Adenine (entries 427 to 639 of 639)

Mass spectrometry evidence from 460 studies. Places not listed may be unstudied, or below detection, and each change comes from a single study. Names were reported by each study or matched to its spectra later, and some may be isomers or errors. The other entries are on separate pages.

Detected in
* coastal seawater (microbial community) | 1 study
* open ocean seawater (microbial community) | 1 study
* seawater (microbial community) | 1 study
* sea ice (microbial community) | 1 study
* cultured cells (microbial community) | 1 study
* deep chlorophyll maximum (microbial community) | 1 study
* oceanic water column (microbial community) | 1 study
* bread (food fermentation metagenome) | 1 study

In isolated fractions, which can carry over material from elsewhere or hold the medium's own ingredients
* cultured cells, culture medium (Escherichia coli) | 2 studies
* culture medium (Homo sapiens) | 2 studies
* culture medium (Mus musculus) | 2 studies
* cultured cells, culture medium (Acinetobacter johnsonii) | 1 study
* cultured cells, culture medium (Acinetobacter radioresistens) | 1 study
* cultured cells, culture medium (Acutalibacter muris) | 1 study
* cultured cells, culture medium (Akkermansia muciniphila) | 1 study
* cultured cells, culture medium (Bacteroides caecimuris) | 1 study
* cultured cells, culture medium (Blautia coccoides) | 1 study
* cultured cells, culture medium (Clostridium innocuum) | 1 study
* cultured cells, culture medium (Eggerthella lenta) | 1 study
* cultured cells, culture medium (Enterococcus faecalis) | 1 study
* cultured cells, ethyl acetate extract of culture broth (Escherichia coli) | 1 study
* cultured cells, culture medium (Flavonifractor plautii) | 1 study
* breast milk, fat fraction (Homo sapiens) | 1 study
* breast milk, skim fraction (Homo sapiens) | 1 study
* cultured cells, culture medium (Limosilactobacillus reuteri) | 1 study
* cultured cells, culture medium (Muribaculum intestinale) | 1 study
* skeletal muscle, mitochondrial matrix (Mus musculus) | 1 study
* skeletal muscle, extramitochondrial buffer (Mus musculus) | 1 study
* skeletal muscle, mitochondria (Mus musculus) | 1 study
* heart interstitial fluid, interstitial fluid (Mus musculus) | 1 study
* liver interstitial fluid, interstitial fluid (Mus musculus) | 1 study
* cultured cells, culture medium (Phaeodactylum tricornutum) | 1 study
* cultured cells, culture medium (Turicimonas muris) | 1 study
* cultured cells, culture medium (Veillonella parvula) | 1 study
* fermenting apple juice, supernatant (microbial community with Malus domestica) | 1 study
* surface seawater, particulate matter (microbial community) | 1 study
* reactor water, culture medium (microbial community) | 1 study

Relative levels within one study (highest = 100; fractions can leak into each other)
* Mus musculus: heart 100, kidney 97, liver 42, lung 21
* Mus musculus: heart interstitial fluid interstitial fluid 100, liver interstitial fluid interstitial fluid 8, kidney interstitial fluid interstitial fluid 3, lung interstitial fluid interstitial fluid 2

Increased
* MDI differentiation day 2 vs undifferentiated — mouse 3T3-L1 cells — 1.8x (n=3)
* MDI differentiation day 4 vs undifferentiated — mouse 3T3-L1 cells — 1.5x (n=3)
* 4T1-SkM subline vs parental 4T1 — mouse 4T1 breast cancer cells — 3.3x (n=3)
* ranolazine vs no ranolazine in vemurafenib-resistant cells — human A375 melanoma cells — 3.9x (n=4)
* antibiotic treatment vs conventional microbiota, at ZT11 — amygdala of adult male mice — 1.8x (n=7)
* carbon dioxide euthanasia vs cervical dislocation — serum of adult male C57BL/6J mice — 2.1x (n=7)
* isoflurane overdose vs cervical dislocation — serum of adult male C57BL/6J mice — 2.1x (n=7)
* Plasmodium falciparum malaria vs before infection — serum of children — 1.9x (n=99)
* LPS + IFN-gamma (18 h) vs untreated, in wild-type cells — bone marrow-derived macrophages from mice — 2.4x (n=4)
* LPS + IFN-gamma (18 h) vs untreated, in Hif1a knockout cells — bone marrow-derived macrophages from mice — 1.8x (n=4)
* LPS priming and ATP stimulation vs untreated — bone marrow-derived macrophages from mice, cultured with L929-conditioned medium — 1.7x (n=4)
* β-glucan training then LPS restimulation vs naive — bone marrow-derived macrophages from C57BL/6 mice, differentiated in culture with M-CSF — 2.2x (n=8)
* 11 Gy irradiation vs no irradiation, both after saline infusion — brain of mice — 1.9x (n=4)
* 5 uM Fasnall vs untreated — human BT-474 breast cancer cells (intracellular metabolites) — 1.9x (n=3)
* 40 uM Fasnall vs untreated — human BT-474 breast cancer cells (intracellular metabolites) — 3x (n=3)
* GOT1 knockout vs wild type, activated for 24 h — OT-I CD8+ T cells from mouse spleen and lymph nodes, activated in culture with anti-CD3 and anti-CD28 — 1.5x (n=3)
* metronidazole vs placebo, both on high-fat diet — cecal contents of 129S1/SvImJ mice — 2x (n=4)
* metronidazole vs placebo, both on high-fat diet — cecal contents of C57BL/6J mice — 5.2x (n=4)
* 30 h after C. difficile challenge vs before challenge — cecal content of cefoperazone-treated adult C57BL/6 mice — 2.5x (n=7)
* DSS colitis (1.5% DSS for 5 days) vs control — cecal contents of C57BL/6 mice — 2.4x (n=5)
* five-member bacterial community vs germ-free — cecal contents of adult male Swiss Webster mice — 3x (n=9)
* six-member bacterial community vs germ-free — cecal contents of adult male Swiss Webster mice — 2.3x (n=9)
* Bacteroides thetaiotaomicron mono-colonization vs germ-free — cecal contents of adult male Swiss Webster mice — 2.7x (n=4)
* Clostridium sporogenes mono-colonization vs germ-free — cecal contents of adult male Swiss Webster mice — 1.6x (n=4); this study has 3 more such comparisons
* simplified microbiota colonization vs germ-free — cecum content of 12-week-old mice — 27x (n=8)
* SPF microbiota colonization vs germ-free — cecum content of 12-week-old mice — 27x (n=7)
* amoxicillin vs vehicle — luminal contents of the cecum of C57BL/6 mice — 2.7x (n=6)
* 129S6 vs C57BL/6J — cecal contents of male 129S6 mice fed a high-fat diet vs cecal contents of male C57BL/6J mice fed a high-fat diet — 1.6x (n=6)
* fiber-rich vs fiber-free diet, both colonized with 14SM — cecal contents of BALB/c mice colonized with a 14-member synthetic human gut microbiota — 1.6x (n=4)
* 14SM colonization vs germ-free, both on fiber-free diet — cecal contents of BALB/c mice colonized with a 14-member synthetic human gut microbiota vs cecal contents of germ-free BALB/c mice — quantified only in 14SM fiber-free (n=4)
* 14SM colonization vs germ-free, both on fiber-rich diet — cecal contents of BALB/c mice colonized with a 14-member synthetic human gut microbiota vs cecal contents of germ-free BALB/c mice — quantified only in 14SM fiber-rich (n=4)
* 16 weeks vs 3 weeks old — cerebellum of male and female C57BL/6NCrl mice — 1.6x (n=16)
* 16 weeks vs 3 weeks old — cerebral cortex of male and female C57BL/6NCrl mice — 1.9x (n=16)
* bacterial meningitis vs non-infectious controls — cerebrospinal fluid of HIV-negative adults undergoing lumbar puncture for suspected meningitis — 2.5x (n=43)
* 9 Gy irradiation vs not irradiated, both after saline infusion — colon of mice — 2.7x (n=4)
* 11 Gy irradiation vs not irradiated, both after saline infusion — colon of mice — 3.9x (n=4)
* LPM 20 h vs LPM 4 h — Salmonella Typhimurium ATCC 14028 cells grown in Luria-Bertani medium — 2.6x (n=3)
* pSymB deletion vs wild type — intracellular metabolites of Sinorhizobium meliloti Rm2011 cells grown in M9 minimal medium with sucrose — 2x (n=5)
* concanamycin A vs DMSO, wild-type — Saccharomyces cerevisiae cells grown in YPAD medium — 4.9x (n=4)
* rapamycin vs DMSO, wild-type — Saccharomyces cerevisiae cells grown in YPAD medium — 2.2x (n=4)
* rapamycin vs DMSO, gem1 knockout — Saccharomyces cerevisiae cells grown in YPAD medium — 2.5x (n=4)
* 12 days vs 0 days after inoculation — spent medium from axenic Phaeodactylum tricornutum cultures — 210x (n=4)
* Bacteroides caecimuris culture vs uninoculated medium — culture supernatant of Bacteroides caecimuris grown anaerobically in modified BHI broth vs uninoculated modified BHI broth processed like culture supernatants — 2.1x (n=4)
* Limosilactobacillus reuteri culture vs uninoculated medium — culture supernatant of Lactobacillus reuteri grown anaerobically in modified BHI broth vs uninoculated modified BHI broth processed like culture supernatants — 3.8x (n=4)
* Acutalibacter muris culture vs uninoculated medium — culture supernatant of Acutalibacter muris grown anaerobically in modified BHI broth vs uninoculated modified BHI broth processed like culture supernatants — 1.9x (n=4)
* Muribaculum intestinale culture vs uninoculated medium — culture supernatant of Muribaculum intestinale grown anaerobically in modified BHI broth vs uninoculated modified BHI broth processed like culture supernatants — 2.8x (n=4)
* MOPS rich medium vs MOPS minimal medium, growth stages pooled — Escherichia coli BW25113 cells grown in MOPS rich medium vs Escherichia coli BW25113 cells grown in MOPS minimal medium with glucose — 13x (n=12)
* 10 mM acetate vs 0 mM acetate in DSM 2243 cultures at 50 h — culture supernatant of Eggerthella lenta in defined EDM1 medium — 2.1x (n=3)
* 10 mM acetate vs 0 mM acetate in AB8n2 cultures at 50 h — culture supernatant of Eggerthella lenta in defined EDM1 medium — 3.9x (n=3)
* 0.15 mM MnCl2 for 60 min vs untreated, yqgC sodA deletion — Bacillus subtilis CU1065 cells grown in LB — 1.7x (n=3)
* PP2Cm conditional knockout vs control — L4-L5 dorsal root ganglia of adult mice injected with AAV9-Pirt — 6.2x (n=6)
* Bacteroides acidifaciens colonization vs germ-free — feces of germ-free C57BL/6 mice — 20x (n=4)
* Clostridia consortium colonization vs germ-free — feces of germ-free C57BL/6 mice — 9x (n=4)
* six-member bacterial community vs germ-free — feces of adult male Swiss Webster mice — 4.1x (n=3)
* Bacteroides thetaiotaomicron mono-colonization vs germ-free — feces of adult male Swiss Webster mice — 3.9x (n=4)
* Clostridium sporogenes mono-colonization vs germ-free — feces of adult male Swiss Webster mice — 1.7x (n=4)
* conventional microbiota vs germ-free — feces of adult male Swiss Webster mice — 29x (n=3)
* 11 Gy irradiation vs not irradiated, both after saline infusion — stool of mice — 2.3x (n=4)
* age 2 months vs birth — feces of infants and young children — 7.4x (n=40)
* age 6 months vs birth — feces of infants and young children — 6.5x (n=40)
* age 24 months vs birth — feces of infants and young children — 3.8x (n=40)
* Altered Schaedler Flora colonization vs germ-free — feces of adult C57BL/6 mice — 3.8x (n=7)
* specific-pathogen-free microbiota vs germ-free — feces of adult C57BL/6 mice — 2.1x (n=6)
* anoxia (0.1% O2) vs normoxia (21% O2) — human HCT-116 colorectal cancer cells, aqueous-phase metabolite extract — 1.5x (n=10)
* 24-month-old vs 3-month-old — heart of female C57BL/6NCrl mice — 1.7x (n=7)
* UQCRC1 knockout vs wild type — human HEK293T cells — 2.8x (n=6)
* surviving consortium-inoculated vs control caterpillars — whole third instar Duponchelia fovealis caterpillars — 9.8x (n=3)
* intermittent fasting vs ad libitum feeding, in wild-type mice — liver of adult mice — 1.6x (n=4)
* daytime feeding vs night feeding, collected at ZT23 — liver of adult male C57BL/6 mice — 1.9x (n=3)
* Mul1 knockout vs wild type, both on high-fat diet — liver of adult mice fed a high-fat diet for 16 weeks — 1.8x (n=4)
* Fasnall (6 h) vs control — liver of adult female NSG mice — 1.8x (n=3)
* radioresistant vs parental cells — human MDA-MB-231 breast cancer cells — 3.1x (n=5)
* Exoc5 knockdown vs control — canine MDCK kidney cells — 1.7x (n=6)
* SC144 vs vehicle, both in monocrotaline rats — right ventricular free wall of adult male rats — 1.7x (n=10)
* PRDX1 knockout vs wild type, both untreated — human U2OS PRDX1 knockout cells vs human U2OS osteosarcoma cells — 2.1x (n=3)
* fasting for 4 hours vs fed ad libitum — whole Caenorhabditis elegans worms — 2.4x (n=3)
* males vs females, both 5 days old — whole adult Drosophila sechellia flies — 2x (n=3)

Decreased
* 0.15% MgSO4 vs 0.01% MgSO4 — biofilms of Escherichia coli grown for 72 h in CFA medium — 4.3x (n=5)
* 0.25% MgSO4 vs 0.01% MgSO4 — biofilms of Escherichia coli grown for 72 h in CFA medium — 4.3x (n=5)
* Plasmodium chabaudi infection vs uninfected — plasma of female NZO/HILtJ mice — 2x (n=10)
* continuous isoflurane anesthesia vs cervical dislocation — serum of adult male C57BL/6J mice — 17x (n=7)
* pentobarbital anesthesia vs cervical dislocation — serum of adult male C57BL/6J mice — 10x (n=7)
* mild COVID-19 vs SARS-CoV-2 negative — serum of patients tested for SARS-CoV-2 — 1.6x (n=17)
* heat-killed E. coli (18 h) vs untreated, wild type — bone marrow-derived macrophages differentiated in culture from mice — 1.9x (n=3)
* heat-killed vs live E. coli (18 h), wild type — bone marrow-derived macrophages differentiated in culture from mice — 3.4x (n=7)
* killed Listeria innocua (4 h) vs untreated — bone marrow-derived macrophages from mice — 2.8x (n=4)
* Th17 conditions vs no added cytokines, wild type — in vitro differentiated CD4+ T cells from wild-type C57BL/6 mice — 2x (n=3)
* serine-free vs serine-replete medium, in GOT1 knockout cells — activated CD8+ T cells from mouse spleen and lymph nodes, cultured in vitro — 2x (n=3)
* G6pd knockout vs G6pd control — activated splenic naive CD8+ T cells from male C57BL/6J mice, cultured with anti-CD3, anti-CD28 and IL-2 for 24 h — 2.5x (n=3)
* streptomycin treatment vs untreated — cecal contents of adult C57BL/6 mice — 3.7x (n=4)
* vancomycin vs placebo, both on high-fat diet — cecal contents of C57BL/6J mice — 2x (n=4)
* LPM virulence-inducing medium (4 h) vs LB rich medium — Salmonella Typhimurium ATCC 14028 cells grown in Luria-Bertani medium — 4.6x (n=3)
* RBP42 knockdown (2 days) vs wild type — bloodstream-form Trypanosoma brucei brucei RBP42Ty1 conditional knockdown cells — 1.6x (n=4)
* Clostridium innocuum culture vs uninoculated medium — culture supernatant of Clostridium innocuum grown anaerobically in modified BHI broth vs uninoculated modified BHI broth processed like culture supernatants — 1.9x (n=4)
* Enterococcus faecalis culture vs uninoculated medium — culture supernatant of Enterococcus faecalis grown anaerobically in modified BHI broth vs uninoculated modified BHI broth processed like culture supernatants — 1.8x (n=4)
* Bifidobacterium animalis culture vs uninoculated medium — culture supernatant of Bifidobacterium animalis grown anaerobically in modified BHI broth vs uninoculated modified BHI broth processed like culture supernatants — 200x (n=4)
* Flavonifractor plautii culture vs uninoculated medium — culture supernatant of Flavonifractor plautii grown anaerobically in modified BHI broth vs uninoculated modified BHI broth processed like culture supernatants — 4.8x (n=4)
* Enterocloster clostridioformis culture vs uninoculated medium — culture supernatant of Enterocloster clostridioformis grown anaerobically in modified BHI broth vs uninoculated modified BHI broth processed like culture supernatants — 600x (n=4)
* evolved clones (50,000 generations) vs ancestors, exponential phase — Escherichia coli B LTEE clones grown in DM25 glucose medium — 3.5x (n=4)
* DSM 2243 culture vs uninoculated medium, both with 0 mM acetate at 50 h — culture supernatant of Eggerthella lenta in defined EDM1 medium — 7.2x (n=3)
* AB8n2 culture vs uninoculated medium, both with 0 mM acetate at 50 h — culture supernatant of Eggerthella lenta in defined EDM1 medium — 6.1x (n=3)
* DSM 2243 culture vs uninoculated medium, both with 10 mM acetate at 50 h — culture supernatant of Eggerthella lenta in defined EDM1 medium — 3.9x (n=3)
* 2 h methionine removal vs 0 h (methionine-supplemented) — met6 knockout Saccharomyces cerevisiae CEN.PK cells — 3x (n=3)
* 4 h methionine removal vs 0 h (methionine-supplemented) — met6 knockout Saccharomyces cerevisiae CEN.PK cells — 3.8x (n=3)
* 15 h methionine removal vs 0 h (methionine-supplemented) — met6 knockout Saccharomyces cerevisiae CEN.PK cells — 11x (n=3)
* 2 h after SAM withdrawal vs 0 h — SAM1 SAM2 double-knockout Saccharomyces cerevisiae cells (CEN.PK) — 2.3x (n=3)
* 4 h after SAM withdrawal vs 0 h — SAM1 SAM2 double-knockout Saccharomyces cerevisiae cells (CEN.PK) — 3.7x (n=3)
* 6 h after SAM withdrawal vs 0 h — SAM1 SAM2 double-knockout Saccharomyces cerevisiae cells (CEN.PK) — 5.5x (n=3)
* 15 h after SAM withdrawal vs 0 h — SAM1 SAM2 double-knockout Saccharomyces cerevisiae cells (CEN.PK) — 7.2x (n=3)
* 400 µM H2O2 (30 min) vs untreated — Salmonella enterica cells grown in MOPS-glucose minimal medium — 1.9x (n=5)
* medium after 48 h of activated T cell culture vs blank medium at 48 h — culture medium conditioned by activated mouse OT-I CD8+ T cells vs cell culture medium without cells, incubated for 48 h — 2.4x (n=3)
* stromal cell conditioned medium vs unconditioned medium — culture medium conditioned by mouse OP9 stromal cells vs DMEM culture medium incubated without cells — 3.8x (n=5)
* medium conditioned 24 h by pulmonary artery smooth muscle cells vs fresh growth medium — complete vascular smooth muscle cell growth medium vs complete vascular smooth muscle cell growth medium, not exposed to cells — quantified only in fresh medium (n=3)
* amoxicillin vs vehicle — luminal contents of the distal small intestine of C57BL/6 mice — 1.8x (n=6)
* clindamycin with placebo (days 26-28) vs baseline — feces of healthy adult domestic shorthair cats — 5.6x (n=8)
* clindamycin with synbiotic (days 26-28) vs baseline — feces of healthy adult domestic shorthair cats — 4.6x (n=8)
* clindamycin with placebo (end of 21-day treatment) vs baseline — feces of healthy adult domestic shorthair research cats — 3.1x (n=4)
* high temperature vs control temperature, 7 days — flag leaves of stay-green bread wheat genotype — 1.7x (n=6)
* high temperature vs control temperature, 10 days — flag leaves of stay-green bread wheat genotype — 1.5x (n=6)
* day 7 vs day 3 post-infection — galea homogenate supernatant from C57BL/6J mice with S. aureus craniotomy infection — 2x (n=5)
* paclitaxel (24 h) vs untreated — human HCT-116 colorectal cancer cells — 1.6x (n=4)
* continuous isoflurane anesthesia vs cervical dislocation — heart of adult male C57BL/6J mice — 19x (n=8)
* ketamine anesthesia vs cervical dislocation — heart of adult male C57BL/6J mice — 4.9x (n=8)
* pentobarbital anesthesia vs cervical dislocation — heart of adult male C57BL/6J mice — 17x (n=8)
* CHCHD10 S55L mutant vs wild type at 125 days — heart tissue of mice — 5.5x (n=6)
* CHCHD10 S55L mutant vs wild type at 225 days — heart tissue of mice — 3.8x (n=5)
* LPS (1 mg/kg, 18 h) vs sham control — hearts of aged (24-month-old) male C57BL/6J mice — 1.9x (n=5)
* LPS (3 mg/kg, 18 h) vs sham control — hearts of young adult (10-week-old) male C57BL/6J mice — 6x (n=6)
* CHCHD10 S59L/+ knock-in vs wild type — heart of symptomatic mice — 3.4x (n=12)
* R92W-TnT hypertrophic cardiomyopathy mutant vs control — heart tissue of mice from the R92W-TnT hypertrophic cardiomyopathy model line — 1.5x (n=8)
* transverse aortic constriction vs sham surgery, both on vehicle — heart tissue of mice — 4.5x (n=4)
* ZT18 vs ZT6 in wild type — heart ventricles of 10-week-old male mice — 2.8x (n=3)
* oral contraceptives vs saline — hippocampus of adult female Sprague-Dawley rats — 1.6x (n=8)
* nicotine plus oral contraceptives vs nicotine alone — hippocampus of adult female Sprague-Dawley rats — 1.5x (n=8)
* DON vs untreated — HY19636 mouse pancreatic ductal adenocarcinoma cells — 1.7x (n=3)
* DRP-104 vs untreated — HY19636 mouse pancreatic ductal adenocarcinoma cells — 44x (n=3)
* Dars2 knockout vs control, both Dars2 fl/fl mice given tamoxifen — intestinal epithelial cells from the proximal small intestine of adult Dars2 fl/fl mice — 1.6x (n=8)
* fragile X syndrome vs isogenic control — human iPSC-derived forebrain excitatory neurons after 4 weeks of maturation — 1.8x (n=3)
* cecal ligation and puncture sepsis (24 h) vs sham, both given vehicle — kidney of adult mice — 2.2x (n=3)
* cecal ligation and puncture sepsis (24 h) vs sham, both given 12C-serine — kidney of adult mice — 2.4x (n=4)
* old vs young mice, both injected with PBS — kidney of male C57BL/6J mice — 2.2x (n=4)
* olaparib (320 uM, 24 h) vs untreated, in resistant cells — human Kuramochi ovarian cancer cells adapted to 320 uM olaparib — 2x (n=3)
* continuous isoflurane anesthesia vs cervical dislocation — liver of adult male C57BL/6J mice — 1.9x (n=8)
* pentobarbital anesthesia vs cervical dislocation — liver of adult male C57BL/6J mice — 1.5x (n=8)
* chronic 5% CCl4 vs olive oil control — liver of mice — 1.9x (n=6)
* chronic 10% CCl4 vs olive oil control — liver of mice — 3.2x (n=6)
* acute 5% CCl4 vs olive oil control — liver of mice — 2.3x (n=6)
* hyperoxia (>95% O2) vs room air, saline-treated — lungs of adult female C57BL/6 mice — 1.7x (n=3)
* house dust mite sensitization vs saline, filtered air — microdissected lung airways of adult female BALB/c mice — 1.9x (n=8)
* homocysteine medium (2 h) vs methionine medium — human MDA-MB-468 breast cancer cells — 4.4x (n=4)
* homocysteine medium (4 h) vs methionine medium — human MDA-MB-468 breast cancer cells — 3.6x (n=4)
* homocysteine medium (8 h) vs methionine medium — human MDA-MB-468 breast cancer cells — 2.9x (n=4)
* homocysteine medium (12 h) vs methionine medium — human MDA-MB-468 breast cancer cells — 2.3x (n=4)
* amoxicillin vs vehicle — luminal contents of the mid small intestine of C57BL/6 mice — 2.8x (n=6)
* BCS vs vehicle — human MOLT16 leukemia cells — 1.8x (n=3)
* maturity period vs expansion period — mother bulbs of field-grown Corydalis yanhusuo — 1.5x (n=3)
* 42 days of cold storage vs 1 day — leukodepleted packed red blood cells from healthy adult donors in ACD-A/AS-3 additive solution, cold-stored — 6x (n=6)
* monocrotaline with vehicle vs control — right ventricular free wall of adult male rats — 1.8x (n=10)
* maturity period vs expansion period — son bulbs of field-grown Corydalis yanhusuo — 2.3x (n=3)
* 10 Gy irradiation vs not irradiated, both saline-infused — spleen of mice — 1.9x (n=4)
* 11 Gy irradiation vs not irradiated, both saline-infused — spleen of mice — 2.7x (n=4)
* 10 Gy irradiation vs not irradiated, both iron-infused — spleen of mice — 2.9x (n=5)
* 11 Gy irradiation vs not irradiated, both iron-infused — spleen of mice — 3.5x (n=5)
* 3 h after tail amputation vs 0 h after amputation — tail tissue of Xenopus tropicalis tadpoles (stage 41-43) — 1.6x (n=10)

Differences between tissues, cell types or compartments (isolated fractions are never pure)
* galea vs brain, day 3 post-infection — Mus musculus tissue homogenate supernatant — 15x lower (n=5)
* kidney vs liver — Mus musculus — 5.4x higher (n=3)
* kidney vs heart interstitial fluid — Mus musculus interstitial fluid — 46x lower (n=8)
* liver vs kidney — Mus musculus — 2.6x lower (n=3)
* liver vs heart — Mus musculus — 2.8x lower (n=8)
* liver vs heart interstitial fluid — Mus musculus interstitial fluid — 17x lower (n=8)
* lung vs heart — Mus musculus — 4.9x lower (n=7)
* lung vs heart interstitial fluid — Mus musculus interstitial fluid — 28x lower (n=8)
* CNS vs spleen, on copper replete diet — Homo sapiens — 1.7x lower (n=6)
* son bulb vs mother bulb, expansion period — Corydalis yanhusuo — 1.6x higher (n=3)